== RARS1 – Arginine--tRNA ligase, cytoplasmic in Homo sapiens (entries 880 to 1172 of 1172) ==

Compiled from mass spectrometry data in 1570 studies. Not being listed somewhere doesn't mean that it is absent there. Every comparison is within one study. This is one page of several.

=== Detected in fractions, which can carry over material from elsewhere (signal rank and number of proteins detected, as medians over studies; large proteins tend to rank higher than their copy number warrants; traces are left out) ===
MIHA cells, extracellular vesicles | #90 of 1800 (1 study)
SHEP21N cells, membranes | #130 of 3200 (1 study)
HEK293T cells, REEP5-positive ER membrane vesicles | #140 of 3700 (1 study)
HEK293 cells, soluble fraction | #180 of 4300 (1 study)
MDA-MB-231 cells, sheddome supernatant | #130 of 2100 (1 study)
HEK293 cells, polysome fractions 11-20 | #140 of 2300 (1 study)
HT-1197 cells, amyloid fraction | #110 of 1500 (1 study)
MDA-MB-468 cells, culture medium | #150 of 2400 (1 study)
RT4 cells, amyloid fraction | #110 of 1300 (1 study)
DiFi cells, extracellular nanoparticles | #110 of 1300 (1 study)
primary NK cells, extracellular vesicles | #130 of 1700 (1 study)
lung cancer cell lines, culture medium | #200 of 4100 (1 study)
keratinocytes, integrin adhesion complexes | #130 of 1500 (1 study)
retinal pigment epithelium, mitochondria-enriched fraction | #220 of 4100 (1 study)
L363 cells, cell surface | #190 of 3000 (1 study)
MIA PaCa-2 cells, membranes | #170 of 2300 (1 study)
naive pluripotent stem cells, chromatin | #270 of 5600 (1 study)
HCT116 cells, cytoplasm | #190 of 3000 (2 studies, 180 to 210)
engineered vascular tissue, ECM-enriched extract (guanidine) | #330 of 7800 (1 study)
ARH-77 cells, cell surface | #190 of 2500 (1 study)
IMR-90 cells, insoluble fraction | #320 of 7300 (1 study)
RPMI 8226 cells, cell surface | #210 of 2900 (2 studies, 180 to 230)
KM12L4a cells, culture medium | #200 of 2700 (1 study)
fetal cortex cerebroids, insoluble extracellular matrix fraction | #200 of 2500 (1 study)
MHCC97L cells, extracellular vesicles | #160 of 1500 (1 study)
colorectal cancer cell lines, culture medium | #270 of 4100 (1 study)
iPSC-derived cortical neurons, insoluble fraction | #240 of 3200 (1 study)
virions (Zaire ebolavirus with Homo sapiens) | #250 of 3300 (1 study)
cancer-associated fibroblasts, culture medium | #280 of 4100 (1 study)
substantia nigra pars compacta, neuromelanin granules | #150 of 1200 (1 study)
MIA PaCa-2 cells, soluble fraction | #200 of 2000 (1 study)
pancreatic cancer cell lines, culture medium | #250 of 2900 (2 studies, 180 to 320)
LNCaP cells, extracellular vesicles | #280 of 3800 (1 study)
HEK293 cells, cytosol | #220 of 2200 (2 studies)
BEAS-2B cells, cytoplasm | #300 of 3800 (1 study)
HEK293F cells, cytosol | #260 of 2900 (1 study)
C-33 A cells, cytoplasm | #250 of 2300 (1 study)
fibroblasts, organelles | #430 of 6700 (1 study)
SW1353 cells, ribosomes | #100 of 360 (1 study)
MT-2 cells, culture medium (Homo sapiens with human T-lymphotropic virus 1) | #150 of 830 (1 study)
MHCCLM3 cells, extracellular vesicles | #200 of 1500 (1 study)
NGP cells, plasma membrane | #390 of 5500 (1 study)
pancreatic cancer cell lines, cell surface | #320 of 3600 (1 study)
HEK293T cells, FUS droplets | #260 of 2400 (1 study)
MDA-MB-231 cells, culture medium | #280 of 2700 (3 studies, 160 to 590)
fibroblasts, organelles (Homo sapiens with Murine respirovirus) | #440 of 6700 (1 study)
EBV B lymphoblastoid cells, cell surface | #280 of 2700 (1 study)
Expi293F cells, extracellular vesicles | #300 of 2900 (1 study)
HUVEC, culture medium | #310 of 3100 (1 study)
T128 cells, cell surface | #290 of 2800 (1 study)
HEK293F cells, cytoplasm | #440 of 5700 (1 study)
BV-173 cells, cell surface | #290 of 2500 (1 study)
KOPN-8 cells, cell surface | #270 of 2100 (1 study)
engineered vascular tissue, soluble extract | #530 of 8100 (1 study)
LoVo cells, extracellular vesicles | #260 of 2000 (1 study)
metastatic melanoma tissue, extracellular vesicles | #470 of 6000 (1 study)
HL-60 cells, nucleus | #220 of 1300 (1 study)
SUIT-2 cells, culture medium | #260 of 1900 (1 study)
Huh7 cells, culture medium | #230 of 1400 (1 study)
PANC-1 cells, extracellular vesicles | #300 of 2500 (1 study)
LAPC-4 cells, extracellular vesicles | #460 of 5600 (1 study)
JEG-3 cells, extracellular vesicles (Homo sapiens with Zika virus) | #250 of 1600 (1 study)
K562 cells, lysosomal insoluble fraction | #380 of 3600 (1 study)
trophectoderm stem cells, nanovesicles | #290 of 2100 (1 study)
lung fibroblasts, extracellular matrix | #190 of 850 (1 study)
vascular smooth muscle cells, extracellular vesicles | #310 of 2300 (2 studies, 180 to 440)
iPSC-derived cardiac fibroblast matrix, decellularized extracellular matrix | #500 of 5700 (1 study)
MDA-MB-231 cells, extracellular vesicles | #300 of 2000 (2 studies, 64 to 530)
kidney organoids, cellular fraction | #420 of 4100 (1 study)
K562 cells, extracellular vesicles | #280 of 1700 (2 studies, 270 to 290)
MDA-MB-231 cells, cytosol | #440 of 4200 (1 study)
LN-308 cells, culture medium | #220 of 1100 (1 study)
SiHa cells, cytoplasm | #320 of 2200 (1 study)
pancreatic cancer cell lines, nucleus | #370 of 2800 (1 study)
MEG-01 cells, secretome | #340 of 2300 (1 study)
HCT116 cells, extracellular vesicles | #300 of 1800 (1 study)
BEL-1 cells, cell surface | #340 of 2300 (1 study)
MOLM-14 cells, extracellular vesicles | #380 of 2800 (1 study)
HUVEC, extracellular matrix deposit | #300 of 1700 (1 study)
HEK293F cells, sucrose cushion pellet | #330 of 2000 (1 study)
RKO cells, culture medium | #340 of 2200 (1 study)
MOLM-13 cells, mitochondria | #340 of 2100 (1 study)
HBEC34-KT cells, culture medium | #520 of 5000 (1 study)
SW480 cells, extracellular vesicles | #330 of 2000 (1 study)
fibroblasts, culture medium | #320 of 1700 (1 study)
plasma cells, cell surface | #450 of 3500 (1 study)
PANC-1 cells, culture medium | #410 of 2800 (1 study)
RS4;11 cells, cell surface | #400 of 2600 (1 study)
H1299 cells, nuclear inclusions | #460 of 3300 (1 study)
PC-3 cells, extracellular vesicles | #470 of 3600 (1 study)
U2OS cells, mitochondria | #360 of 2100 (1 study)
HNSCC cell lines, culture medium | #440 of 3000 (1 study)
MCF-7 cells, extracellular vesicles | #370 of 2100 (3 studies, 150 to 510)
U937 cells, culture medium | #370 of 2100 (1 study)
OE21 cells, culture medium | #280 of 1200 (1 study)
HCT116 cells, membranes | #460 of 3100 (2 studies, 240 to 670)
NCI-H358 cells in decellularized lung scaffold, extracellular matrix extract (Homo sapiens with Rattus norvegicus) | #450 of 3000 (1 study)
KE-37 cells, centrosomes | #460 of 3000 (1 study)
AC16 cells, extracellular vesicles | #380 of 2000 (1 study)
glioblastoma cells, culture medium | #410 of 2400 (1 study)
foreskin fibroblasts, cytoplasm | #650 of 5900 (1 study)
Jurkat cells, extracellular vesicles | #470 of 3100 (2 studies, 380 to 560)
bronchial epithelial cells, mucus | #540 of 4000 (1 study)
A549 cells, culture medium | #460 of 2900 (2 studies, 370 to 540)
HEK293 cells, culture medium | #430 of 2500 (1 study)
AMO-1 cells, cell surface | #440 of 2600 (3 studies, 240 to 440)
pancreatic ductal adenocarcinoma cells, secretome | #480 of 3100 (1 study)
HT-29 cells, extracellular vesicles | #420 of 2300 (1 study)
BLaER1 cells, chromatin | #600 of 4800 (1 study)
COLO 205 cells, extracellular vesicles | #400 of 2100 (1 study)
MDA-MB-231 cells, nucleus | #610 of 4600 (1 study)
LS1034 cells, culture medium | #680 of 5700 (1 study)
JEG-3 cells, extracellular vesicles | #360 of 1600 (1 study)
HEK293T cells, culture medium | #360 of 1600 (1 study)
nasal epithelial cells, mucus | #570 of 4000 (1 study)
LoVo cells, culture medium | #420 of 2100 (1 study)
trophectoderm stem cells, extracellular vesicles | #440 of 2300 (1 study)
MM.1S cells, cell surface | #500 of 2900 (1 study)
RPE-1 cells, cell-derived extracellular matrix | #320 of 1200 (1 study)
pancreatic stellate cells, culture medium | #430 of 2100 (1 study)
U2OS cells, mitochondria-enriched membranes | #590 of 3900 (1 study)
virions (Human betaherpesvirus 5 with Homo sapiens) | #450 of 2300 (2 studies, 430 to 480)
kidney organoids, extracellular matrix | #560 of 3500 (1 study)
SH-SY5Y cells, mitochondria | #520 of 3000 (1 study)
breast fibroblasts, extracellular vesicles | #420 of 1900 (1 study)
HIPEC cells, extracellular vesicles (Homo sapiens with Human betaherpesvirus 5) | #470 of 2300 (1 study)
MIA PaCa-2 cells, culture medium | #500 of 2600 (2 studies, 480 to 510)
H2228 cells, culture medium | #360 of 1300 (1 study)
A431 cells, culture medium | #330 of 1100 (1 study)
HEK293T cells, extracellular vesicles | #460 of 2100 (3 studies, 370 to 480)
liver, microsomes | #620 of 3800 (1 study)
16HBE14o- cells, microvesicles | #620 of 3800 (1 study)
REH cells, cell surface | #480 of 2300 (1 study)
breast adipose tissue, extracellular vesicles | #480 of 2300 (1 study)
brain microvascular endothelial cells, extracellular vesicles | #390 of 1500 (1 study)
HPDE cells, culture medium | #450 of 2000 (1 study)
pancreatic cancer cells, culture medium | #380 of 1300 (1 study)
AGS cells, extracellular vesicles (Homo sapiens with Helicobacter pylori) | #420 of 1600 (1 study)
HEK293F cells, microsomes | #630 of 3500 (1 study)
HT-29 cells, culture medium | #500 of 2200 (1 study)
SK-BR-3 cells, membranes | #530 of 2500 (1 study)
KG-1a cells, SMA-resistant membranes | #550 of 2700 (1 study)
HEK293 cells, chromatin | #720 of 4500 (1 study)
iPSC-derived astrocytes, culture medium | #610 of 3100 (1 study)
HCT116 cells, culture medium | #530 of 2400 (2 studies, 350 to 720)
PLB-985 cells, extracellular vesicles | #420 of 1500 (1 study)
angular gyrus, sarkosyl-insoluble fraction | #950 of 7500 (1 study)
HIPEC cells, extracellular vesicles | #520 of 2200 (1 study)
HCT116 cells, nucleus | #660 of 3500 (3 studies, 610 to 1000)
Jurkat cells, nucleus | #480 of 1900 (1 study)
COLO 205 cells, culture medium | #530 of 2200 (1 study)
brain microvascular endothelial cells, culture medium | #460 of 1700 (1 study)
PLB-985 cells, extracellular vesicles (Homo sapiens with Aspergillus fumigatus) | #440 of 1500 (1 study)
cerebral cortex, synaptoneurosomes | #840 of 5400 (1 study)
angular gyrus, Sarkosyl-soluble fraction | #730 of 4000 (1 study)
TOM-1 cells, cell surface | #560 of 2300 (1 study)
HEK293 cells, mitochondria | #700 of 3400 (5 studies, 280 to 1200)
HS-5 cells, culture medium | #530 of 1900 (1 study)
iPSC-derived astrocytes, extracellular vesicles (Homo sapiens with JC polyomavirus) | #730 of 3600 (1 study)
U2OS cells, nucleus | #670 of 3100 (1 study)
16HBE14o- cells, microvesicles (Homo sapiens with Mycobacteroides abscessus) | #820 of 4500 (1 study)
fibroblasts, nucleus (Homo sapiens with Murine respirovirus) | #1000 of 6600 (1 study)
blood plasma, depleted of abundant proteins | #700 of 3100 (2 studies, 240 to 1200)
SK-N-BE(2)-C cells, plasma membrane | #890 of 4900 (1 study)
iPSC-derived astrocytes, extracellular vesicles | #770 of 3600 (1 study)
fibroblasts, nucleus | #1000 of 6600 (1 study)
spinal cord, synaptoneurosomes | #960 of 5500 (1 study)
Caco-2 cells, culture medium | #600 of 2100 (2 studies, 540 to 650)
SEM cells, cell surface | #640 of 2400 (1 study)
myotubes, culture medium | #670 of 2500 (1 study)
IMR-90 cells, soluble fraction | #1100 of 7100 (1 study)
neuroblastoma xenograft, plasma membrane | #900 of 4300 (1 study)
HEK293 cells, nucleoplasm | #890 of 4000 (1 study)
NCI-H358 tumoroids, extracellular matrix extract | #710 of 2500 (1 study)
NLF cells, plasma membrane | #930 of 4300 (1 study)
cerebral cortex, microvessels | #1100 of 6100 (1 study)
glioblastoma cells, mitochondria-associated membranes | #1200 of 7500 (1 study)
SW480 cells, culture medium | #870 of 3700 (2 studies, 480 to 1300)
HEK293 cells, exported nanoparticle-condensate complexes | #740 of 2500 (1 study)
PNT2 cells, membranes | #810 of 3000 (1 study)
umbilical vein endothelial cells, mitochondria | #810 of 2900 (1 study)
HEK293 cells, Sarkosyl-soluble fraction | #880 of 3300 (1 study)
PC-3 cells, membranes | #1000 of 4600 (1 study)
NCCIT cells, membranes | #900 of 3400 (1 study)
BEAS-2B cells, nucleus | #930 of 3600 (1 study)
ASC52telo cells, extracellular vesicles | #960 of 3700 (1 study)
A549 cells, early endosomes (Homo sapiens with Influenza A virus) | #1400 of 7400 (1 study)
iPSC-derived motor neurons, synaptosomes | #930 of 3300 (1 study)
K562 cells, lysosomes | #1100 of 3700 (1 study)
NBL-S cells, plasma membrane | #1300 of 4800 (1 study)
A549 cells, late endosomes (Homo sapiens with Influenza A virus) | #1600 of 7200 (1 study)
SH-SY5Y cells, plasma membrane | #1300 of 4600 (1 study)
rhabdomyosarcoma cells, membranes | #1300 of 4500 (1 study)
RPE1 cells, chromatin | #1400 of 4600 (1 study)
HEK293F cells, nucleus | #1500 of 5100 (1 study)

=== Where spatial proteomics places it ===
cytoplasm | MRC-5 cells, fibroblasts, HCT116 cells
dense cytosol | MRC-5 cells, fibroblasts

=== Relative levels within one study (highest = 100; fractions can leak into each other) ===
induced pluripotent stem cells 100, cortical neurons 67, neural progenitor cells 39
EBV B lymphoblastoid cells cell surface 100, BV-173 cells cell surface 81, KOPN-8 cells cell surface 80, BEL-1 cells cell surface 58, down to SUP-B15 cells cell surface 18
UT-7 cells 100, PLB-985 cells 97, SIG-M5 cells 97, SKM-1 cells 93, down to RS4;11 cells 42
SK-BR-3 cells membranes 100, PNT2 cells membranes 70, Caco-2 cells membranes 28
SNU-182 cells 100, HLE cells 78, HuH-6 cells 71, HuH-1 cells 63, down to Hep3B cells 38
SK-MEL-2 cells 100, SK-MEL-147 cells 78, LPS141 cells 74, NCI-H2030 cells 67, down to NCI-H1975 cells 47
SW1990 cells 100, AsPC-1 cells 74, Panc 10.05 cells 67, MIA PaCa-2 cells 63, down to PANC-1 cells 56
SNU-182 cells 100, HLE cells 78, Huh-6 cells 71, PH5CM-LTb1 cells 64, down to Hep3B cells 38
GIN28 cells membranes 100, GIN8 cells membranes 74, astrocytes membranes 69, GIN31 cells membranes 49
PANC-1 cells 100, PANC-1 and stellate cell co-culture 92, pancreatic stellate cells 15
OVSAHO cells 100, JHOC-5 cells 74, CaOV3 cells 68, NIH:OVCAR-3 cells 66, down to A2780 cells 49
bone marrow reticulocytes 100, reticulocytes 56, red blood cells 19
fractions of neural stem cells: cytosol 100, whole 90, nucleus 37
fractions of HEK293T cells: REEP5-positive ER membrane vesicles 100, microsomes 76, whole 55
fractions of MDA-MB-231 cells: small extracellular vesicles 100, blebbisomes 79, motile vesicles 49, large extracellular vesicles 47

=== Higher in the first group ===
human 22Rv1 prostate cancer cells | PeS-9 (4 µM, 48 h) vs DMSO vehicle | 2.1x (n=3)
primary B cells isolated from human peripheral blood and cultured | EBV infection (2 days) vs uninfected | 1.4x (n=3)
primary B cells isolated from human peripheral blood and cultured | EBV infection (4 days) vs uninfected | 2.1x (n=3)
primary B cells isolated from human peripheral blood and cultured | EBV infection (7 days) vs uninfected | 2x (n=3)
primary B cells isolated from human peripheral blood and cultured | EBV infection (14 days) vs uninfected | 2x (n=3)
primary B cells isolated from human peripheral blood and cultured | EBV infection (28 days) vs uninfected | 2x (n=3)
large extracellular vesicles isolated from blood plasma of healthy adults | 7 days storage vs immediate processing, citrate tube | 6.7x (n=3)
human bone marrow reticulocytes vs human circulating reticulocytes isolated from peripheral blood | bone marrow (immature) reticulocytes vs circulating reticulocytes | 1.7x (n=4)
surgically resected breast tissue from patients with triple-negative breast cancer | triple-negative breast tumor vs matched adjacent non-tumor tissue | 1.6x (n=9)
human Calu-3 cells | SARS-CoV-2 infection (24 h) vs mock | 1.5x (n=3)
human HEK293T cells | MG132 vs DMSO in cysteine-free medium | 1.9x (n=4)
day-12 induced neurons derived from human H9 embryonic stem cells | ATG12 knockout vs wild type | 1.4x (n=3)
small extracellular vesicles from the supernatant of human iPSC-derived astrocytes | TNFα and IL-1β stimulation (14 days) vs unstimulated | 2x (n=5)
human K029A melanoma cells | chronic BRAF-inhibitor resistant vs parental, both DMSO-treated | 1.6x (n=3)
full-thickness skin biopsies from leg wounds of healthy older adults | 7 days after wounding vs 1 day after wounding | 1.4x (n=14)
culture supernatant of human THP-1 cells | TNF plus cycloheximide (24 h) vs before treatment | 3.9x (n=4)
primary human umbilical vein endothelial cells (HUVEC) | 1 mM glyoxal (48 h) vs untreated | 1.6x (n=4)

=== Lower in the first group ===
primary human brain astrocytes cultured from healthy cortical tissue | SARS-CoV-2 infection vs mock | 1.3x (n=3)
primary human brain astrocytes cultured from healthy cortical tissue | HIV-1 and SARS-CoV-2 co-infection vs mock | 1.5x (n=3)
conditioned medium of human DiFi colorectal cancer cells | 3D bioreactor vs 2D plate culture, supermeres | 3.7x (n=3)
frontal cortex tissue homogenates from human donors | cerebral amyloid angiopathy vs non-demented controls (Braak 0-3) | 1.8x (n=5)
human induced pluripotent stem cells undergoing hepatogenic differentiation | day 12 of HC3X differentiation vs day 0 undifferentiated | 1.6x (n=4)
human induced pluripotent stem cells undergoing hepatogenic differentiation | day 20 of HC3X differentiation vs day 0 undifferentiated | 1.8x (n=4)
human hiPSC-derived Ngn2-induced neurons vs human hiPSCs | Ngn2-induced neurons (18 days) vs hiPSCs | 1.6x (n=2)
H9 human embryonic stem cells differentiating into induced neurons by NGN2 induction | day 1 vs day 0 of neuronal differentiation | 1.3x (n=2)
H9 human embryonic stem cells differentiating into induced neurons by NGN2 induction | day 2 vs day 0 of neuronal differentiation | 1.4x (n=2)
H9 human embryonic stem cells differentiating into induced neurons by NGN2 induction | day 4 vs day 0 of neuronal differentiation | 1.5x (n=2)
H9 human embryonic stem cells differentiating into induced neurons by NGN2 induction | day 6 vs day 0 of neuronal differentiation | 1.8x (n=2); this study has 3 more such comparisons
human iPSC-derived NGN2-induced glial-free excitatory neurons (igNeurons) differentiated from iPSCs | 9 days of differentiation vs undifferentiated iPSCs | 1.6x (n=3)
human iPSC-derived NGN2-induced glial-free excitatory neurons (igNeurons) differentiated from iPSCs | day 40 neurons vs undifferentiated iPSCs | 1.9x (n=3)
human induced pluripotent stem cells 201B7 vs human dermal fibroblasts HDF1388 in culture | iPSC 201B7 vs parental dermal fibroblasts | 4.3x (n=3)
infrarenal abdominal aorta tissue from human adults | aneurysm tissue without thrombus vs control aorta | 2.1x (n=5)
human KOLF2.1J iPSCs differentiated into neurons in culture | day 10 of neuronal differentiation vs undifferentiated iPSCs | 1.5x (n=5)
human Ff-I01 iPSCs differentiated into hepatocyte-like cells in 2D culture | day 7 of differentiation vs day 0 iPSCs | 1.4x (n=3)
human Ff-I01 iPSCs differentiated into hepatocyte-like cells in 2D culture | day 11 of differentiation vs day 0 iPSCs | 1.4x (n=3)
human Ff-I01 iPSCs differentiated into hepatocyte-like cells in 2D culture | day 13 of differentiation vs day 0 iPSCs | 1.5x (n=3)
human Ff-I01 iPSCs differentiated into hepatocyte-like cells in 2D culture | day 17 of differentiation vs day 0 iPSCs | 2.4x (n=2)
human Ff-I01 iPSCs differentiated into hepatocyte-like cells in 2D culture | day 21 of differentiation vs day 0 iPSCs | 1.4x (n=3)
membrane proteins from human lung adenocarcinoma cell lines | CL1-5 cell line vs CL1-0 cell line | 2.1x (n=3)
neural progenitor cells differentiated from human induced pluripotent stem cells vs human induced pluripotent stem cells | neural progenitor cells vs pluripotent stem cells | 2.5x (n=6)
formalin-fixed paraffin-embedded pancreas tissue from people | pancreatoblastoma vs normal | 1.5x (n=9)
human PaTu-8902 pancreatic cancer cells | 500 nM brequinar (7 days) vs DMSO | 1.4x (n=3)
human PC3 prostate cancer cells vs human RWPE-1 benign prostate epithelial cells | PC3 prostate cancer cells vs benign RWPE-1 cells, both in MEM | 1.7x (n=3)
human erythrocytes isolated from peripheral blood vs human circulating reticulocytes isolated from peripheral blood | erythrocytes vs circulating reticulocytes | 2.7x (n=4)
human SH-SY5Y neuroblastoma cells | differentiated vs undifferentiated, wild type | 1.7x (n=3)
human SH-SY5Y neuroblastoma cells infected with Trypanosoma cruzi | ST8Sia2 siRNA silencing vs transfection reagent alone, both infected with T. cruzi | 1.6x (n=3)
human SW620 colorectal adenocarcinoma cells vs human SW480 colorectal adenocarcinoma cells | SW620 vs SW480 cells | 1.3x (n=3)
chromatin fraction of human U2OS cells | H2O2 (60 min) vs untreated | 1.7x (n=4)
tissue-engineered human veins | reconditioning with whole blood vs decellularized | 1.4x (n=15)

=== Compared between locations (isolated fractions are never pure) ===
extracellular vesicles isolated by density gradient from postmortem brain tissue of individuals with Alzheimer's disease | density fraction 4 (endo-lysosomal-enriched EVs) vs fraction 1 (plasma membrane-enriched EVs) | 1.6x higher (n=8)
Homo sapiens cardiac progenitor cells extracellular vesicles | P1 subpopulation vs unfractionated bulk sEVs | 1.6x lower (n=4)
Homo sapiens CD4+ T cells | nucleus vs cytosol, resting cells | 4.2x lower (n=3)
Homo sapiens CD4+ T cells | membrane/organelle fraction vs cytosol, resting cells | 3x lower (n=3)
Homo sapiens cultured cells | nucleus vs cytoplasm in mock-infected cells | 1.5x lower (n=4)
conditioned medium of human DiFi colorectal cancer cells | supermeres vs extracellular vesicle pellet, 3D culture | 9x lower (n=3)
laser-capture microdissected formalin-fixed lung tissue from humans | epithelium overlying fibroblastic foci vs IPF alveoli | 2.3x higher (n=11)
laser-capture microdissected formalin-fixed lung tissue from humans | fibroblastic foci vs IPF alveoli | 3.7x higher (n=12)
Homo sapiens foreskin fibroblasts | nuclear vs cytoplasmic fraction, mock-infected | 2.8x lower (n=3)
Homo sapiens hCMEC/D3 cells | plasma membrane vs crude membrane in hCMEC/D3 cells | 1.7x lower (n=3)
Homo sapiens HEK293F cells | nuclear fraction vs cytoplasmic fraction | 3.5x lower (n=4)
Homo sapiens | HLE cells vs PH5CH hepatocytes | 1.6x higher (n=3)
Homo sapiens | Huh-7 Lunet hepatoma cells vs HEK293 cells | 2.5x lower (n=4)
Homo sapiens | KURAMOCHI vs OVSAHO cells | 1.8x lower (n=6)
extracellular vesicles from human MDA-MB-231 breast cancer cells | MoVes vs small EVs | 1.9x lower (n=3)
human neural stem cells | nucleus vs whole cell input | 2.4x lower (n=4)
human neural stem cells | nucleus vs cytosol | 2.7x lower (n=4)
Homo sapiens | PC3 vs 22RV1 cells, both vehicle controls in full medium | 1.9x higher (n=2)
Homo sapiens | RKO cells vs iPSCs | 1.5x lower (n=3)
Homo sapiens | SCC-25 cells vs HSC-6 cells | 1.7x lower (n=3)
human SW480 colorectal cancer cells | small extracellular vesicles vs cell lysate | 1.9x lower (n=3)
human SW480 colorectal cancer cells | large extracellular vesicles vs cell lysate | 1.5x lower (n=3)
human SW480 colorectal cancer cells | small membrane-bound remnants vs cell lysate | 2.2x higher (n=3)
human SW620 colorectal cancer cells | small extracellular vesicles vs cell lysate | 5.6x lower (n=3)
human SW620 colorectal cancer cells | large extracellular vesicles vs cell lysate | 1.8x lower (n=3)
human SW620 colorectal cancer cells | small membrane-bound remnants vs cell lysate | 2x higher (n=3)
Homo sapiens | visceral vs subcutaneous adipose tissue | 1.6x lower (n=32)

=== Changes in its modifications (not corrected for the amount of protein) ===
S21 phosphorylation (P54136): human retinal pigment epithelial cells | okadaic acid vs untreated | 6.5x higher (n=3)
S38 phosphorylation (P54136): human NCI-H358 lung cancer cells | MRTX1257 (24 h) vs DMSO | 1.4x higher (n=4)
S38 phosphorylation (P54136): human ML-1 cells | 10% serum (10 min) vs untreated | 2.4x lower (n=4)
S38 phosphorylation (P54136): human SW837 colorectal cancer cells | MRTX1257 (72 h) vs DMSO | 1.4x lower (n=4)
Y291 phosphotyrosine (P54136): orthotopic xenograft tumours of human HPAF-II pancreatic cancer cells in NSG mice | ETC-159 (56 h) vs vehicle | 1.6x lower (n=5)